## Bridge-like lipid transfer protein family member 3A (Bltp3a) in Rattus norvegicus

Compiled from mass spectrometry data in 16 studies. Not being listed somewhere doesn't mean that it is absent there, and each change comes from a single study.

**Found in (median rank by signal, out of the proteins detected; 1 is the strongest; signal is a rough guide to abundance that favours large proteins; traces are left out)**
  hippocampus  no. 2000 of 8500 (2 studies, 660 to 3400)
  cerebellum molecular layer  no. 2300 of 5100 (1 study)
  prostate  no. 2100 of 3900 (1 study)
  frontal cortex  no. 2800 of 6700 (1 study)
  kidney  no. 3500 of 7600 (2 studies, 2700 to 4300)
  spinal cord  no. 3400 of 6700 (2 studies, 3300 to 3500)
  INS-1 cells  no. 3000 of 5000 (1 study)
  medial prefrontal cortex  no. 2900 of 4500 (1 study)
  cerebellar white matter  no. 3100 of 4900 (1 study)
  nucleus accumbens  no. 3000 of 4600 (1 study)
  medial amygdala  no. 3100 of 4500 (1 study)
  cultured neuronal cells  no. 4000 of 6300 (1 study)
  INS-1E cells  no. 5300 of 10000 (1 study)

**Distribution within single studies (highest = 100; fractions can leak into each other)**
  fractions of INS-1E cells: cytoplasm 100, whole 39, membranes 17, nucleus 11

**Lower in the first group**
  MCAO with 7 days reperfusion vs sham, in right cerebral cortex of adult rats: 1.6x (n=4)

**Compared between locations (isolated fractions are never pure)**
  cytoplasm vs total lysate, in Rattus norvegicus INS-1E cells: 1.8x higher (n=3)
  membrane fraction vs total lysate, in Rattus norvegicus INS-1E cells: 2.7x lower (n=3)
  nucleus vs total lysate, in Rattus norvegicus INS-1E cells: 3.5x lower (n=3)

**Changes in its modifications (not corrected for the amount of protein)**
  S1097 phosphorylation (D3ZMR2): hyperosmotic stress vs untreated, in differentiated rat L6 myotubes: 1.6x lower (n=3)
  S1100 phosphorylation (D3ZMR2): hyperosmotic stress vs untreated, in differentiated rat L6 myotubes: 1.6x lower (n=3)